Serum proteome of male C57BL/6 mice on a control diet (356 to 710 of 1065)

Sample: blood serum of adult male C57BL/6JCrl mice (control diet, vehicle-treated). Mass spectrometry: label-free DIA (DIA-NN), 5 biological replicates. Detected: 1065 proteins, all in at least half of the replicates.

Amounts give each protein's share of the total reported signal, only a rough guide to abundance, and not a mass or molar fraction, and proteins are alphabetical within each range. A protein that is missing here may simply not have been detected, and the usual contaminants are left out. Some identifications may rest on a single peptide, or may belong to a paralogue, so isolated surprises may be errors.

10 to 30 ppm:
Blvrb (Flavin reductase (NADPH)); Cdh1 (Cadherin-1); Colec11 (Collectin-11); Cycs (Cytochrome c, somatic); Eef1a1 (Elongation factor 1-alpha 1); Fermt3 (Fermitin family homolog 3); Gapdh (Glyceraldehyde-3-phosphate dehydrogenase); H6pd (GDH/6PGL endoplasmic bifunctional protein); Ighv1-11 (Immunoglobulin heavy variable V1-11); Ighv1-54 (Immunoglobulin heavy variable V1-54); Ighv1-62-2 (Immunoglobulin heavy variable 1-62-2); Ighv1-66 (Immunoglobulin heavy variable 1-66); Ighv1-75 (Immunoglobulin heavy variable 1-75); Ighv14-4 (Immunoglobulin heavy variable 14-4); Ighv5-12 (Immunoglobulin heavy variable 5-12); Igkv4-50 (Immunoglobulin kappa variable 4-50); Igkv4-90 (Immunoglobulin kappa chain variable 4-90); Itga2b (Integrin alpha-IIb); Lamp2 (Lysosome-associated membrane glycoprotein 2); Lrrn4 (Leucine-rich repeat neuronal protein 4); Mdh1 (Malate dehydrogenase, cytoplasmic); Minpp1 (Multiple inositol polyphosphate phosphatase 1); Mug2 (Murinoglobulin-2); P01667 (Ig kappa chain V-III region PC 6308); Pdgfra (Platelet-derived growth factor receptor alpha); Pepd (Xaa-Pro dipeptidase); Pigr (Polymeric immunoglobulin receptor); Psma1 (Proteasome subunit alpha type-1); Psma2 (Proteasome subunit alpha type-2).
Rap1b (Ras-related protein Rap-1b); Treml1 (Trem-like transcript 1 protein); Uba1 (Ubiquitin-like modifier-activating enzyme 1); Vcl (Vinculin).

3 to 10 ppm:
A2m (Alpha-2-macroglobulin-P); Actc1 (Actin, alpha cardiac muscle 1); Adgre5 (Adhesion G protein-coupled receptor E5); Adgrf5 (Adhesion G protein-coupled receptor F5); Afg2a/Katnal2 (ATPase family gene 2 protein homolog A); Aldh1a1 (Aldehyde dehydrogenase 1A1); Angptl3 (Angiopoietin-related protein 3); Ank1 (Ankyrin-1); Anpep (Aminopeptidase N); Apoa5 (Apolipoprotein A-V).
Apof (Apolipoprotein F); Arpc3 (Actin-related protein 2/3 complex subunit 3); B4galnt1 (Beta-1,4 N-acetylgalactosaminyltransferase 1); B4galt1 (Beta-1,4-galactosyltransferase 1); Bmp1 (Bone morphogenetic protein 1); C1qtnf3 (Complement C1q tumor necrosis factor-related protein 3); Camp (Cathelicidin antimicrobial peptide); Capza2 (F-actin-capping protein subunit alpha-2); Cat (Catalase); Cd44 (CD44 antigen).
Cd93 (Complement component C1q receptor); Ces2a (Pyrethroid hydrolase Ces2a); Ces2c (Acylcarnitine hydrolase); Ces3a (Carboxylesterase 3A); Chga (Chromogranin-A); Chit1 (Chitotriosidase-1); Clec4f (C-type lectin domain family 4, member f); Col18a1 (Collagen alpha-1(XVIII) chain); Col3a1 (Collagen alpha-1(III) chain); Cotl1 (Coactosin-like protein).
Ctbs (Di-N-acetylchitobiase); Ctrb1 (Chymotrypsinogen B); Ctrl (Chymopasin); Ctsa (Lysosomal protective protein); Ctsl (Procathepsin L); Ctss (Cathepsin S); Ctsz (Cathepsin Z); Dag1 (Dystroglycan 1); Dpep1 (Dipeptidase 1); Dpep2 (Dipeptidase 2).
Dpp4 (Dipeptidyl peptidase 4); Dsg2 (Desmoglein-2); Eno1 (Alpha-enolase); Erap1 (Endoplasmic reticulum aminopeptidase 1); Extl2 (Exostosin-like 2); F11 (Coagulation factor XI); Fabp3 (Fatty acid-binding protein, heart); Fam20c (Extracellular serine/threonine protein kinase FAM20C); Fap (Prolyl endopeptidase FAP); Fcgbp (Fc fragment of IgG binding protein).
Fgl1 (Fibrinogen-like protein 1); Fuca1 (Tissue alpha-L-fucosidase); Ggh (Gamma-glutamyl hydrolase); Ghr (Growth hormone receptor); Gm7298 (Predicted gene 7298); Gp1bb (Platelet glycoprotein Ib beta chain); Gp5 (Glycoprotein 5 platelet); Gpx5 (Epididymal secretory glutathione peroxidase); Gsto1 (Glutathione S-transferase omega-1); Gstp1 (Glutathione S-transferase P 1).
H2bc14/H2bc9/H2bc18/… (Histone H2B type 1-M); Hba (Hemoglobin subunit alpha); Heph (Hephaestin); Hexb (Beta-hexosaminidase subunit beta); Hsp90ab1 (Heat shock protein HSP 90-beta); Hsp90b1 (Endoplasmin); Icoslg (ICOS ligand); Igfbp5 (Insulin-like growth factor-binding protein 5); Ighv1-12 (Immunoglobulin heavy variable V1-12); Ighv1-53 (Immunoglobulin heavy variable 1-53).
Ighv1-56 (Immunoglobulin heavy variable 1-56); Ighv1-59 (Immunoglobulin heavy variable V1-59); Ighv1-64 (Immunoglobulin heavy variable 1-64); Ighv1-72 (Ig heavy chain V region 1-72); Ighv13-2 (Immunoglobulin heavy variable 13-2); Ighv2-2 (Immunoglobulin heavy variable 2-2); Ighv2-5 (Immunoglobulin heavy variable 2-5); Ighv2-6 (Immunoglobulin heavy variable 2-6); Ighv2-9-1 (Immunoglobulin heavy variable 2-9-1); Ighv5-15 (Immunoglobulin heavy variable 5-15).
Ighv5-4 (Immunoglobulin heavy variable 5-4); Ighv5-9 (Immunoglobulin heavy variable 5-9); Ighv7-4 (Immunoglobulin heavy variable 7-4); Ighv8-8 (Immunoglobulin heavy variable 8-8); Ighv9-1 (Immunoglobulin heavy variable 9-1); Ighv9-4 (Immunoglobulin heavy variable 9-4); Igkv12-38 (Immunoglobulin kappa chain variable 12-38); Igkv13-85 (Immunoglobulin kappa chain variable 13-85); Igkv14-100 (Immunoglobulin kappa chain variable 14-100); Igkv14-130 (Immunoglobulin kappa variable 14-130).
Igkv6-14 (Immunoglobulin kappa variable 6-14); Igkv6-17 (Immunoglobulin kappa chain variable 6-17); Igkv6-23 (Immunoglobulin kappa variable 6-23); Igkv8-21 (Immunoglobulin kappa variable 8-21); Iglc3 (Ig lambda-3 chain C region); Ilk (Scaffold protein ILK); Insl3 (Insulin-like 3); Itgb1 (Integrin beta-1); Itgb3 (Integrin beta-3); L1cam (L1 cell adhesion molecule).
Lap3 (Cytosol aminopeptidase); Lcn2 (Neutrophil gelatinase-associated lipocalin); Lcp1 (Plastin-2); Ldha (L-lactate dehydrogenase A chain); Lrp1 (Prolow-density lipoprotein receptor-related protein 1); Me1 (NADP-dependent malic enzyme); Mertk (Tyrosine-protein kinase Mer); Mrc1 (Macrophage mannose receptor 1); Msn (Moesin); Mstn (Growth/differentiation factor 8).
Myh9 (Myosin-9); Myl6 (Myosin light polypeptide 6); Ncam1 (Neural cell adhesion molecule 1); Nid1 (Nidogen-1); Nme1 (Nucleoside diphosphate kinase A); Nme2 (Nucleoside diphosphate kinase B); Nrp1 (Neuropilin-1); Nucb1 (Nucleobindin-1); Oaf (Out at first protein homolog); Olfm1 (Olfactomedin 1).
P01629 (Ig kappa chain V-II region 2S1.3); P01671 (Ig kappa chain V-III region PC 7175); P03977 (Ig kappa chain V-III region 50S10.1); Park7 (Parkinson disease protein 7 homolog); Pcolce (Procollagen C-endopeptidase enhancer 1); Pgam1 (Phosphoglycerate mutase 1); Pgk1 (Phosphoglycerate kinase 1); Pmel (Melanocyte protein PMEL); Pon3 (Serum paraoxonase/lactonase 3); Prdx1 (Peroxiredoxin-1).
Prdx6 (Peroxiredoxin-6); Prg4 (Proteoglycan 4); Psma3 (Proteasome subunit alpha type-3); Psma4 (Proteasome subunit alpha type-4); Psma6 (Proteasome subunit alpha type-6); Psma7 (Proteasome subunit alpha type-7); Psmb1 (Proteasome subunit beta type-1); Psmb4 (Proteasome subunit beta type-4); Ptgds (Prostaglandin-H2 D-isomerase); Ptprf (Receptor-type tyrosine-protein phosphatase F).
Ptprg (Receptor-type tyrosine-protein phosphatase gamma); Rarres2 (Retinoic acid receptor responder protein 2); Retnlg (Resistin-like gamma); S100a9 (Protein S100-A9); Selenbp1 (Methanethiol oxidase); Serpina11 (Serpin A11); Serpine2 (Glia-derived nexin); Slc3a2 (Amino acid transporter heavy chain SLC3A2); Sod1 (Superoxide dismutase [Cu-Zn]); Sord (Sorbitol dehydrogenase).
Sparc (SPARC); Spink1 (Serine protease inhibitor Kazal-type 1); Sri (Sorcin); Tagln2 (Transgelin-2); Tgfbr3 (Transforming growth factor beta receptor type 3); Timp3 (Metalloproteinase inhibitor 3); Tln1 (Talin-1); Tnc (Tenascin); Tpm3 (Tropomyosin 3, gamma); Vnn1 (Pantetheinase).
Wdr1 (WD repeat-containing protein 1); Xdh (Xanthine dehydrogenase/oxidase); Ywhaz (14-3-3 protein zeta/delta).

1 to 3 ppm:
Actn1 (Alpha-actinin-1); Adgrl4 (Adhesion G protein-coupled receptor L4); Adh1 (Alcohol dehydrogenase 1); Ahcy (Adenosylhomocysteinase); Akr1b1 (Aldo-keto reductase family 1 member B1); Alcam (CD166 antigen); Alox12 (Polyunsaturated fatty acid lipoxygenase ALOX12); Ang (Angiogenin); Angptl6 (Angiopoietin-related protein 6); Antxr1 (Anthrax toxin receptor 1); Aqp1 (Aquaporin-1); Arsg (Arylsulfatase G); Aspn (Asporin); Atic (Bifunctional purine biosynthesis protein ATIC); Atp5f1a (ATP synthase F(1) complex subunit alpha, mitochondrial); B4gat1 (Beta-1,4-glucuronyltransferase 1).
Bhmt (Betaine--homocysteine S-methyltransferase 1); Bpifa2 (BPI fold-containing family A member 2); C1rl (Complement C1r subcomponent-like protein); Ca3 (Carbonic anhydrase 3); Ccdc126 (Coiled-coil domain-containing protein 126); Ccl8 (C-C motif chemokine 8); Cd109 (CD109 antigen); Cd14 (Monocyte differentiation antigen CD14); Cd163 (Scavenger receptor cysteine-rich type 1 protein M130); Cdh13 (Cadherin-13); Cdh17 (Cadherin-17); Cdh2 (Cadherin-2); Ceacam1 (Cell adhesion molecule CEACAM1); Cela3b (Chymotrypsin-like elastase family member 3B); Cgref1 (Cell growth regulator with EF hand domain protein 1); Chia (Acidic mammalian chitinase).
Chil3 (Chitinase-like protein 3); Ckm (Creatine kinase M-type); Col11a2 (Collagen alpha-2(XI) chain); Col12a1 (Collagen alpha-1(XII) chain); Comp (Cartilage oligomeric matrix protein); Coro1a (Coronin-1A); Crisp1 (Cysteine-rich secretory protein 1); Ctla2a (Protein CTLA-2-alpha); Defa1/Defa2/Defa3/… (Alpha-defensin 1); Dkk3 (Dickkopf-related protein 3); Dmkn (Dermokine); Dnpep (Aspartyl aminopeptidase); Dsp (Desmoplakin); Dspp (Dentin sialophosphoprotein); Efemp2 (EGF-containing fibulin-like extracellular matrix protein 2); Eif4a1 (Eukaryotic initiation factor 4A-I).
Eif5 (Eukaryotic translation initiation factor 5); Eif5a (Eukaryotic translation initiation factor 5A-1); Ext2 (Exostosin-2); Fah (Fumarylacetoacetase); Fh (Fumarate hydratase, mitochondrial); G6pdx (Glucose-6-phosphate 1-dehydrogenase X); Ganab (Neutral alpha-glucosidase AB); Gda (Guanine deaminase); Gdi2 (Rab GDP dissociation inhibitor beta); Gnptg (N-acetylglucosamine-1-phosphotransferase subunit gamma); Got1 (Aspartate aminotransferase, cytoplasmic); Gpi (Glucose-6-phosphate isomerase); Gstm1 (Glutathione S-transferase Mu 1); H4c1 (Histone H4); Heg1 (Heart development protein with EGF-like domains 1); Hgd (Homogentisate 1,2-dioxygenase).
Hsp90aa1 (Heat shock protein HSP 90-alpha); Hspa4 (Heat shock 70 kDa protein 4); Hyou1 (Hypoxia up-regulated protein 1); Igf1 (Insulin-like growth factor 1); Igfbp1 (Insulin-like growth factor-binding protein 1); Igfbp6 (Insulin-like growth factor-binding protein 6); Ighv1-36 (Immunoglobulin heavy variable 1-36); Ighv1-5 (Immunoglobulin heavy variable V1-5); Ighv1-52 (Immunoglobulin heavy variable 1-52); Ighv1-58 (Immunoglobulin heavy variable 1-58); Ighv1-62-1 (Immunoglobulin heavy variable 1-62-1); Ighv1-63 (Immunoglobulin heavy variable V1-63); Ighv1-77 (Immunoglobulin heavy variable 1-77); Ighv11-1 (Immunoglobulin heavy variable 11-1); Ighv14-1 (Immunoglobulin heavy variable 14-1); Ighv2-9 (Immunoglobulin heavy variable 2-9).
Ighv8-12 (Immunoglobulin heavy variable V8-12); Ighv8-13 (Immunoglobulin heavy variable 8-13); Ighv9-2 (Immunoglobulin heavy variable V9-2); Igkv1-110 (Immunoglobulin kappa variable 1-110); Igkv10-94 (Immunoglobulin kappa variable 10-94); Igkv2-112 (Immunoglobulin kappa variable 2-112); Igkv3-1 (Immunoglobulin kappa variable 3-1); Igkv6-25 (Immunoglobulin kappa chain variable 6-25); Ihh (Indian hedgehog protein); Il1r2 (Interleukin-1 receptor type 2); Il2rg (Cytokine receptor common subunit gamma); Il6st (Interleukin-6 receptor subunit beta); Isg15 (Ubiquitin-like protein ISG15); Islr (Immunoglobulin superfamily containing leucine-rich repeat protein); Itga2 (Integrin alpha-2); Jup (Junction plakoglobin).
Kdr (Vascular endothelial growth factor receptor 2); Klk1 (Kallikrein-1); Lama3 (Laminin subunit alpha-3); Ldhb (L-lactate dehydrogenase B chain); Lect2 (Leukocyte cell-derived chemotaxin-2); Lims1 (LIM and senescent cell antigen-like-containing domain protein 1); Lpl (Lipoprotein lipase); Man2a1 (Alpha-mannosidase 2); Mcam (Cell surface glycoprotein MUC18); Mfap4 (Microfibril-associated glycoprotein 4); Mgp (Matrix Gla protein); Mmrn1 (Multimerin-1); Mtco2 (Cytochrome c oxidase subunit 2); Naglu (Alpha-N-acetylglucosaminidase); Nectin1 (Nectin-1); Neo1 (Neogenin).
Nptn (Neuroplastin); Ogn (Mimecan); P01630 (Ig kappa chain V-II region 7S34.1); P01811 (Ig heavy chain V region UPC10); P10404 (MLV-related proviral Env polyprotein); P4hb (Protein disulfide-isomerase); Papln (Papilin); Pcdh12 (Protocadherin-12); Pdia3 (Protein disulfide-isomerase A3); Pfkl (ATP-dependent 6-phosphofructokinase, liver type); Pgam2 (Phosphoglycerate mutase 2); Phb1 (Prohibitin 1); Plod1 (Procollagen-lysine,2-oxoglutarate 5-dioxygenase 1); Plxdc2 (Plexin domain-containing protein 2); Pm20d1 (N-fatty-acyl-amino acid synthase/hydrolase PM20D1); Pnp (Purine nucleoside phosphorylase).
Prdx5 (Peroxiredoxin-5, mitochondrial); Prss3b (trypsin); Psmb2 (Proteasome subunit beta type-2); Psmb8 (Proteasome subunit beta type-8); Rab11b/Rab11a (Ras-related protein Rab-11B); Robo4 (Roundabout homolog 4); Rsu1 (Ras suppressor protein 1); Scgb1a1 (Uteroglobin); Sele (E-selectin); Sema4b (Semaphorin-4B); Serpina3f (Serine protease inhibitor A3F); Serpinb1a (Leukocyte elastase inhibitor A); Slpi (Antileukoproteinase); Spon2 (Spondin-2); Spp1 (Osteopontin); Spta1 (Spectrin alpha chain, erythrocytic 1).
Sptb (Spectrin beta chain, erythrocytic); Svep1 (Sushi, von Willebrand factor type A, EGF and pentraxin domain-containing protein 1); Tkt (Transketolase); Tnxb (Tenascin XB); Tubb4b (Tubulin beta-4B chain); Vat1 (Synaptic vesicle membrane protein VAT-1 homolog); Vmn2r91 (Vomeronasal 2, receptor 91).

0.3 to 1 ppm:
Cap1 (Adenylyl cyclase-associated protein 1); Epb42 (Protein 4.2); Gnmt (Glycine N-methyltransferase); Igkv3-9 (Immunoglobulin kappa variable 3-9); Ptprm (Receptor-type tyrosine-protein phosphatase mu); Pygb (Glycogen phosphorylase, brain form); Reln (Reelin); Smpd1 (Sphingomyelin phosphodiesterase).